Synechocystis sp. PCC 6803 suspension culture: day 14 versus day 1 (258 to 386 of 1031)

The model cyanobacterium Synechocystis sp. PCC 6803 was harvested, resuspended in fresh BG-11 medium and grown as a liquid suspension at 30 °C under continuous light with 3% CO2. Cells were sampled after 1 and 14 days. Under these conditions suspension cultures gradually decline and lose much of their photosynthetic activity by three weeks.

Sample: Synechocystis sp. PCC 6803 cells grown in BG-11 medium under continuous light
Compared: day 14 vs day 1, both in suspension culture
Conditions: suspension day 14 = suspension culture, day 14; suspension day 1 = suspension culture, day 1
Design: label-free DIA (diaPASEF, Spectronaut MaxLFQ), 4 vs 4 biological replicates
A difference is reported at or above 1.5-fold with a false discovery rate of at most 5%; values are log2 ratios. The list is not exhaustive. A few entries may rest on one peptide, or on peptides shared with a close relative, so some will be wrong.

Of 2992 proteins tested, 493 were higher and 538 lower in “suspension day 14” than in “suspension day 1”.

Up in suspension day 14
{"gene": "sll0243", "accession": "P73895", "protein name": "Sll0243 protein", "log2 ratio": "+1.3", "same direction in": "4/4", "q": "1e-05"}
{"gene": "slr0664", "accession": "P74581", "protein name": "Slr0664 protein", "log2 ratio": "+1.3", "same direction in": "4/4", "q": "6e-07"}
{"gene": "ssr2201", "accession": "P74009", "protein name": "Ssr2201 protein", "log2 ratio": "+1.3", "same direction in": "4/4", "q": 0.0004}
{"gene": "sll1660", "accession": "P72810", "protein name": "Sll1660 protein", "log2 ratio": "+1.3", "same direction in": "4/4", "q": "2e-06"}
{"gene": "sll1692", "accession": "P73707", "protein name": "Sll1692 protein", "log2 ratio": "+1.3", "same direction in": "4/4", "q": "3e-06"}
{"gene": "slr0770", "accession": "Q55605", "protein name": "Slr0770 protein", "log2 ratio": "+1.3", "same direction in": "4/4", "q": "9e-07"}
{"gene": "hik34", "accession": "P74199", "protein name": "Sensor histidine kinase Hik34", "log2 ratio": "+1.3", "same direction in": "4/4", "q": "6e-06"}
{"gene": "slr1851", "accession": "P73063", "protein name": "Uncharacterized protein slr1851", "log2 ratio": "+1.3", "same direction in": "4/4", "q": 0.0001}
{"gene": "rimI", "accession": "P73741", "protein name": "Ribosomal-protein-alanine acetyltransferase", "log2 ratio": "+1.3", "same direction in": "4/4", "q": "5e-06"}
{"gene": "slr0299", "accession": "Q55903", "protein name": "Slr0299 protein", "log2 ratio": "+1.3", "same direction in": "4/4", "q": "2e-05"}
{"gene": "sll1469", "accession": "P73419", "protein name": "Sll1469 protein", "log2 ratio": "+1.3", "same direction in": "4/4", "q": "2e-05"}
{"gene": "slr1664", "accession": "P74666", "protein name": "Slr1664 protein", "log2 ratio": "+1.3", "same direction in": "4/4", "q": "2e-06"}
{"gene": "slr6033", "accession": "Q6YRX1", "protein name": "Slr6033 protein", "log2 ratio": "+1.3", "same direction in": "4/4", "q": 0.005}
{"gene": "slr1260", "accession": "P73800", "protein name": "Slr1260 protein", "log2 ratio": "+1.2", "same direction in": "4/4", "q": "6e-06"}
{"gene": "sll0888", "accession": "Q55360", "protein name": "Sll0888 protein", "log2 ratio": "+1.2", "same direction in": "4/4", "q": "3e-06"}
{"gene": "sll1773", "accession": "P73623", "protein name": "Putative quercetin 2,3-dioxygenase sll1773", "log2 ratio": "+1.2", "same direction in": "4/4", "q": "5e-05"}
{"gene": "slr1771", "accession": "P73052", "protein name": "Slr1771 protein", "log2 ratio": "+1.2", "same direction in": "4/4", "q": "2e-07"}
{"gene": "slr1613", "accession": "P72891", "protein name": "Slr1613 protein", "log2 ratio": "+1.2", "same direction in": "4/4", "q": "1e-07"}
{"gene": "slr0582", "accession": "Q55409", "protein name": "Slr0582 protein", "log2 ratio": "+1.2", "same direction in": "4/4", "q": 0.0005}
{"gene": "sll0995", "accession": "P73130", "protein name": "Sll0995 protein", "log2 ratio": "+1.2", "same direction in": "4/4", "q": "1e-07"}
{"gene": "yefA", "accession": "P72908", "protein name": "GDP-mannose 4,6-dehydratase", "log2 ratio": "+1.2", "same direction in": "4/4", "q": "9e-06"}
{"gene": "sodB", "accession": "P77968", "protein name": "Superoxide dismutase [Fe]", "log2 ratio": "+1.2", "same direction in": "4/4", "q": 0.0008}
{"gene": "sll1717", "accession": "P73413", "protein name": "Sll1717 protein", "log2 ratio": "+1.2", "same direction in": "4/4", "q": 0.0004}
{"gene": "slr2121", "accession": "P73988", "protein name": "Kynurenine formamidase", "log2 ratio": "+1.2", "same direction in": "4/4", "q": "3e-05"}
{"gene": "slr1739", "accession": "P73731", "protein name": "Photosystem II reaction center Psb28 protein", "log2 ratio": "+1.2", "same direction in": "4/4", "q": "2e-06"}
{"gene": "sll0167", "accession": "Q55561", "protein name": "Sll0167 protein", "log2 ratio": "+1.2", "same direction in": "4/4", "q": 0.01}
{"gene": "sll0703", "accession": "P72678", "protein name": "Sll0703 protein", "log2 ratio": "+1.2", "same direction in": "4/4", "q": "4e-07"}
{"gene": "sll8034", "accession": "Q6ZE58", "protein name": "2-nitropropane dioxygenase", "log2 ratio": "+1.2", "same direction in": "4/4", "q": 0.0002}
{"gene": "slr1378", "accession": "P73158", "protein name": "Slr1378 protein", "log2 ratio": "+1.2", "same direction in": "4/4", "q": "8e-06"}
{"gene": "ssl1255", "accession": "P74811", "protein name": "UPF0175 protein ssl1255", "log2 ratio": "+1.2", "same direction in": "4/4", "q": "2e-06"}
{"gene": "slr0489", "accession": "Q55180", "protein name": "Slr0489 protein", "log2 ratio": "+1.2", "same direction in": "4/4", "q": "2e-06"}
{"gene": "sll0230", "accession": "P72699", "protein name": "UPF0045 protein sll0230", "log2 ratio": "+1.2", "same direction in": "4/4", "q": "6e-06"}
{"gene": "slr1437", "accession": "P73503", "protein name": "Slr1437 protein", "log2 ratio": "+1.2", "same direction in": "4/4", "q": 0.006}
{"gene": "ssr2317", "accession": "P73166", "protein name": "Ssr2317 protein", "log2 ratio": "+1.2", "same direction in": "4/4", "q": "1e-05"}
{"gene": "slr1116", "accession": "P72629", "protein name": "Slr1116 protein", "log2 ratio": "+1.2", "same direction in": "4/4", "q": "2e-07"}
{"gene": "lnt", "accession": "P74055", "protein name": "Apolipoprotein N-acyltransferase", "log2 ratio": "+1.2", "same direction in": "4/4", "q": "4e-06"}
{"gene": "sll1201", "accession": "P72822", "protein name": "Sll1201 protein", "log2 ratio": "+1.2", "same direction in": "4/4", "q": "2e-06"}
{"gene": "ssl5039", "accession": "Q6ZEU1", "protein name": "Uncharacterized protein", "log2 ratio": "+1.2", "same direction in": "4/4", "q": 0.001}
{"gene": "sll8004", "accession": "Q6ZE88", "protein name": "Sll8004 protein", "log2 ratio": "+1.2", "same direction in": "4/4", "q": "6e-07"}
{"gene": "slr1259", "accession": "P73799", "protein name": "Slr1259 protein", "log2 ratio": "+1.1", "same direction in": "4/4", "q": "9e-06"}
{"gene": "cydA", "accession": "P73159", "protein name": "Cytochrome oxidase d subunit I", "log2 ratio": "+1.1", "same direction in": "4/4", "q": 0.0004}
{"gene": "slr5116", "accession": "Q6ZEL4", "protein name": "Slr5116 protein", "log2 ratio": "+1.1", "same direction in": "4/4", "q": 0.0003}
{"gene": "slr0545", "accession": "Q55493", "protein name": "Auxin-induced protein", "log2 ratio": "+1.1", "same direction in": "4/4", "q": "1e-05"}
{"gene": "petD", "accession": "P27589", "protein name": "Cytochrome b6-f complex subunit 4", "log2 ratio": "+1.1", "same direction in": "4/4", "q": 0.005}
{"gene": "sll0744", "accession": "Q55989", "protein name": "Sll0744 protein", "log2 ratio": "+1.1", "same direction in": "4/4", "q": "3e-05"}
{"gene": "sll1163", "accession": "P73772", "protein name": "Sll1163 protein", "log2 ratio": "+1.1", "same direction in": "4/4", "q": 0.001}
{"gene": "slr1648", "accession": "P74370", "protein name": "Slr1648 protein", "log2 ratio": "+1.1", "same direction in": "4/4", "q": "1e-07"}
{"gene": "slr2123", "accession": "P73990", "protein name": "D-isomer specific 2-hydroxyacid dehydrogenase family", "log2 ratio": "+1.1", "same direction in": "4/4", "q": "4e-08"}
{"gene": "slr5124", "accession": "Q6ZEK6", "protein name": "Slr5124 protein", "log2 ratio": "+1.1", "same direction in": "4/4", "q": "7e-07"}
{"gene": "sll0720", "accession": "P74650", "protein name": "Uncharacterized protein sll0720", "log2 ratio": "+1.1", "same direction in": "4/4", "q": 0.004}
{"gene": "sll5080", "accession": "Q6ZEQ0", "protein name": "Non-heme chloroperoxidase", "log2 ratio": "+1.1", "same direction in": "4/4", "q": "2e-07"}
{"gene": "sll0242", "accession": "P73896", "protein name": "Sll0242 protein", "log2 ratio": "+1.1", "same direction in": "4/4", "q": "3e-07"}
{"gene": "slr0439", "accession": "Q55127", "protein name": "Slr0439 protein", "log2 ratio": "+1.1", "same direction in": "4/4", "q": "1e-06"}
{"gene": "slr0273", "accession": "P73894", "protein name": "Uncharacterized protein slr0273", "log2 ratio": "+1.1", "same direction in": "4/4", "q": "9e-06"}
{"gene": "ssr1951", "accession": "P74255", "protein name": "Ssr1951 protein", "log2 ratio": "+1.1", "same direction in": "4/4", "q": 0.0007}
{"gene": "slr5082", "accession": "Q6ZEP8", "protein name": "Slr5082 protein", "log2 ratio": "+1.1", "same direction in": "4/4", "q": 0.003}
{"gene": "sll0525", "accession": "Q55519", "protein name": "Sll0525 protein", "log2 ratio": "+1.1", "same direction in": "4/4", "q": "1e-05"}
{"gene": "sll1774", "accession": "P73620", "protein name": "Sll1774 protein", "log2 ratio": "+1.1", "same direction in": "4/4", "q": "6e-08"}
{"gene": "norB", "accession": "P74677", "protein name": "Cytochrome b subunit of nitric oxide reductase", "log2 ratio": "+1.1", "same direction in": "4/4", "q": 0.002}
{"gene": "slr0634", "accession": "Q55711", "protein name": "Slr0634 protein", "log2 ratio": "+1.1", "same direction in": "4/4", "q": "1e-07"}
{"gene": "slr2124", "accession": "P73991", "protein name": "Short-chain alcohol dehydrogenase family", "log2 ratio": "+1.1", "same direction in": "4/4", "q": "1e-06"}
{"gene": "slr1134", "accession": "P73258", "protein name": "Slr1134 protein", "log2 ratio": "+1.1", "same direction in": "4/4", "q": "2e-05"}
{"gene": "slr0300", "accession": "Q55904", "protein name": "Slr0300 protein", "log2 ratio": "+1.1", "same direction in": "4/4", "q": "3e-06"}
{"gene": "sll1763", "accession": "P73642", "protein name": "Sll1763 protein", "log2 ratio": "+1.1", "same direction in": "4/4", "q": 0.001}
{"gene": "ndbB", "accession": "P73735", "protein name": "Demethylphylloquinone reductase NdbB", "log2 ratio": "+1.0", "same direction in": "4/4", "q": "1e-06"}

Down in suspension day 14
{"symbol": "cpcL", "protein id": "P74625", "protein name": "Photosystem I-associated linker protein CpcL", "log2 ratio": -1.9, "same direction in": "4/4", "q": "5e-06"}
{"symbol": "sll7069", "protein id": "Q6ZEC9", "protein name": "Sll7069 protein", "log2 ratio": -1.9, "same direction in": "4/4", "q": "9e-06"}
{"symbol": "sll8018", "protein id": "Q6ZE74", "protein name": "Sll8018 protein", "log2 ratio": -1.9, "same direction in": "2/2", "q": 0.007}
{"symbol": "cbaB", "protein id": "P74141", "protein name": "3-chlorobenzoate-3,4-dioxygenase", "log2 ratio": -1.9, "same direction in": "4/4", "q": "8e-08"}
{"symbol": "sll1942", "protein id": "P73076", "protein name": "Sll1942 protein", "log2 ratio": -1.9, "same direction in": "4/4", "q": "4e-07"}
{"symbol": "mraY", "protein id": "Q55986", "protein name": "Phospho-N-acetylmuramoyl-pentapeptide-transferase", "log2 ratio": -1.9, "same direction in": "4/4", "q": "9e-06"}
{"symbol": "sll0983", "protein id": "P73151", "protein name": "Sll0983 protein", "log2 ratio": -1.9, "same direction in": "4/4", "q": "1e-05"}
{"symbol": "sll0208", "protein id": "Q55688", "protein name": "Aldehyde decarbonylase", "log2 ratio": -1.8, "same direction in": "4/4", "q": "4e-07"}
{"symbol": "slr0482", "protein id": "Q55175", "protein name": "Slr0482 protein", "log2 ratio": -1.8, "same direction in": "4/4", "q": "2e-06"}
{"symbol": "slr0655", "protein id": "P74567", "protein name": "Slr0655 protein", "log2 ratio": -1.8, "same direction in": "4/4", "q": "3e-06"}
{"symbol": "slr0042", "protein id": "Q59991", "protein name": "Slr0042 protein", "log2 ratio": -1.8, "same direction in": "4/4", "q": 0.0004}
{"symbol": "slr5093", "protein id": "Q6ZEN7", "protein name": "Slr5093 protein", "log2 ratio": -1.8, "same direction in": "4/4", "q": 0.0004}
{"symbol": "sll0931", "protein id": "P72868", "protein name": "Sll0931 protein", "log2 ratio": -1.8, "same direction in": "4/4", "q": "9e-06"}
{"symbol": "glmM", "protein id": "P73648", "protein name": "Phosphoglucosamine mutase", "log2 ratio": -1.8, "same direction in": "4/4", "q": "1e-06"}
{"symbol": "slr1929", "protein id": "P74481", "protein name": "Slr1929 protein", "log2 ratio": -1.8, "same direction in": "4/4", "q": 0.0009}
{"symbol": "msrA2", "protein id": "P72800", "protein name": "Peptide methionine sulfoxide reductase MsrA 2", "log2 ratio": -1.8, "same direction in": "4/4", "q": "1e-07"}
{"symbol": "slr0303", "protein id": "Q55907", "protein name": "Slr0303 protein", "log2 ratio": -1.8, "same direction in": "4/4", "q": "2e-06"}
{"symbol": "ftsW", "protein id": "P74180", "protein name": "Probable peptidoglycan glycosyltransferase FtsW", "log2 ratio": -1.8, "same direction in": "4/4", "q": "9e-08"}
{"symbol": "slr1135", "protein id": "P73259", "protein name": "Slr1135 protein", "log2 ratio": -1.8, "same direction in": "4/4", "q": 0.0002}
{"symbol": "slr1674", "protein id": "P74262", "protein name": "Slr1674 protein", "log2 ratio": -1.8, "same direction in": "4/4", "q": 0.0001}
{"symbol": "sll0788", "protein id": "Q55943", "protein name": "Sll0788 protein", "log2 ratio": -1.8, "same direction in": "4/4", "q": "9e-06"}
{"symbol": "slr0590", "protein id": "P74728", "protein name": "Slr0590 protein", "log2 ratio": -1.8, "same direction in": "4/4", "q": 0.01}
{"symbol": "slr1931", "protein id": "P74483", "protein name": "Slr1931 protein", "log2 ratio": -1.8, "same direction in": "4/4", "q": "2e-08"}
{"symbol": "slr0006", "protein id": "Q55667", "protein name": "L-threonylcarbamoyladenylate synthase", "log2 ratio": -1.7, "same direction in": "4/4", "q": "4e-05"}
{"symbol": "ssr1375", "protein id": "P74031", "protein name": "Ssr1375 protein", "log2 ratio": -1.7, "same direction in": "4/4", "q": 0.01}
{"symbol": "sll1766", "protein id": "P73639", "protein name": "Uncharacterized protein sll1766", "log2 ratio": -1.7, "same direction in": "4/4", "q": "4e-07"}
{"symbol": "slr1799", "protein id": "P72813", "protein name": "Slr1799 protein", "log2 ratio": -1.7, "same direction in": "4/4", "q": "2e-07"}
{"symbol": "sll1882", "protein id": "P74123", "protein name": "Sll1882 protein", "log2 ratio": -1.7, "same direction in": "4/4", "q": "3e-05"}
{"symbol": "slr0586", "protein id": "P74722", "protein name": "Slr0586 protein", "log2 ratio": -1.7, "same direction in": "4/4", "q": "6e-08"}
{"symbol": "purF", "protein id": "Q55621", "protein name": "Amidophosphoribosyltransferase", "log2 ratio": -1.7, "same direction in": "4/4", "q": "1e-08"}
{"symbol": "menG", "protein id": "P72818", "protein name": "2-phytyl-1,4-naphtoquinone methyltransferase", "log2 ratio": -1.7, "same direction in": "4/4", "q": "2e-08"}
{"symbol": "slr1474", "protein id": "P74160", "protein name": "Slr1474 protein", "log2 ratio": -1.7, "same direction in": "4/4", "q": "5e-07"}
{"symbol": "moaC/mobA", "protein id": "Q55370", "protein name": "Molybdenum cofactor biosynthesis bifunctional protein", "log2 ratio": -1.7, "same direction in": "4/4", "q": "4e-06"}
{"symbol": "sll1734", "protein id": "P73393", "protein name": "Sll1734 protein", "log2 ratio": -1.7, "same direction in": "4/4", "q": "9e-05"}
{"symbol": "slr7026", "protein id": "Q6ZEH2", "protein name": "Uncharacterized protein", "log2 ratio": -1.7, "same direction in": "4/4", "q": "1e-05"}
{"symbol": "chlM", "protein id": "Q55467", "protein name": "Magnesium-protoporphyrin O-methyltransferase", "log2 ratio": -1.7, "same direction in": "4/4", "q": "4e-05"}
{"symbol": "slr0727", "protein id": "P72671", "protein name": "Slr0727 protein", "log2 ratio": -1.7, "same direction in": "4/4", "q": "1e-07"}
{"symbol": "murB", "protein id": "P74529", "protein name": "UDP-N-acetylenolpyruvoylglucosamine reductase", "log2 ratio": -1.7, "same direction in": "4/4", "q": "1e-07"}
{"symbol": "ETR1", "protein id": "P73363", "protein name": "histidine kinase", "log2 ratio": -1.7, "same direction in": "4/4", "q": "5e-06"}
{"symbol": "phoA", "protein id": "P72715", "protein name": "Alkaline phosphatase", "log2 ratio": -1.7, "same direction in": "4/4", "q": "8e-06"}
{"symbol": "nirA", "protein id": "Q55366", "protein name": "Ferredoxin--nitrite reductase", "log2 ratio": -1.7, "same direction in": "4/4", "q": "7e-08"}
{"symbol": "ssl3383", "protein id": "P73629", "protein name": "Ssl3383 protein", "log2 ratio": -1.7, "same direction in": "4/4", "q": 0.0001}
{"symbol": "slr1163", "protein id": "P74238", "protein name": "Slr1163 protein", "log2 ratio": -1.6, "same direction in": "4/4", "q": "8e-05"}
{"symbol": "sll1751", "protein id": "P73060", "protein name": "Sll1751 protein", "log2 ratio": -1.6, "same direction in": "4/4", "q": 0.0004}
{"symbol": "thiO/thiG", "protein id": "Q55710", "protein name": "Bifunctional protein ThiO/ThiG", "log2 ratio": -1.6, "same direction in": "4/4", "q": "3e-07"}
{"symbol": "psr", "protein id": "P73567", "protein name": "Regulation of penicillin binding protein 5 production", "log2 ratio": -1.6, "same direction in": "4/4", "q": "2e-06"}
{"symbol": "hrcA", "protein id": "P72795", "protein name": "Heat-inducible transcription repressor HrcA", "log2 ratio": -1.6, "same direction in": "4/4", "q": "1e-05"}
{"symbol": "ssl3177", "protein id": "P73455", "protein name": "Uncharacterized protein ssl3177", "log2 ratio": -1.6, "same direction in": "4/4", "q": "4e-06"}
{"symbol": "ilvG", "protein id": "P73913", "protein name": "Acetolactate synthase", "log2 ratio": -1.6, "same direction in": "4/4", "q": "1e-08"}
{"symbol": "sll0031", "protein id": "Q55456", "protein name": "Sll0031 protein", "log2 ratio": -1.6, "same direction in": "4/4", "q": "3e-05"}
{"symbol": "sll1967", "protein id": "P73374", "protein name": "Uncharacterized RNA methyltransferase sll1967", "log2 ratio": -1.6, "same direction in": "4/4", "q": "2e-08"}
{"symbol": "xerC", "protein id": "P72680", "protein name": "Tyrosine recombinase slr0733", "log2 ratio": -1.6, "same direction in": "4/4", "q": "8e-07"}
{"symbol": "slr2044", "protein id": "P73086", "protein name": "ABC transporter", "log2 ratio": -1.5, "same direction in": "4/4", "q": "8e-06"}
{"symbol": "slr2111", "protein id": "P73979", "protein name": "Slr2111 protein", "log2 ratio": -1.5, "same direction in": "3/3", "q": 0.001}
{"symbol": "ctpA", "protein id": "Q55669", "protein name": "Carboxyl-terminal-processing protease", "log2 ratio": -1.5, "same direction in": "4/4", "q": "1e-07"}
{"symbol": "sll1359", "protein id": "P73509", "protein name": "Sll1359 protein", "log2 ratio": -1.5, "same direction in": "4/4", "q": "7e-06"}
{"symbol": "slr1303", "protein id": "P72841", "protein name": "Slr1303 protein", "log2 ratio": -1.5, "same direction in": "4/4", "q": "1e-05"}
{"symbol": "sll0254", "protein id": "P73872", "protein name": "Sll0254 protein", "log2 ratio": -1.5, "same direction in": "4/4", "q": "2e-07"}
{"symbol": "slr0157", "protein id": "P74460", "protein name": "Slr0157 protein", "log2 ratio": -1.5, "same direction in": "3/3", "q": 0.002}
{"symbol": "slr0345", "protein id": "Q55636", "protein name": "Slr0345 protein", "log2 ratio": -1.5, "same direction in": "4/4", "q": "7e-07"}
{"symbol": "sll0702", "protein id": "P72679", "protein name": "Sll0702 protein", "log2 ratio": -1.5, "same direction in": "4/4", "q": 0.0001}
{"symbol": "slr1530", "protein id": "P74212", "protein name": "Segregation and condensation protein A", "log2 ratio": -1.5, "same direction in": "4/4", "q": 0.007}
{"symbol": "ispH", "protein id": "Q55643", "protein name": "4-hydroxy-3-methylbut-2-enyl diphosphate reductase", "log2 ratio": -1.5, "same direction in": "4/4", "q": "6e-07"}
{"symbol": "sll1503", "protein id": "P72998", "protein name": "Sll1503 protein", "log2 ratio": -1.5, "same direction in": "4/4", "q": "1e-05"}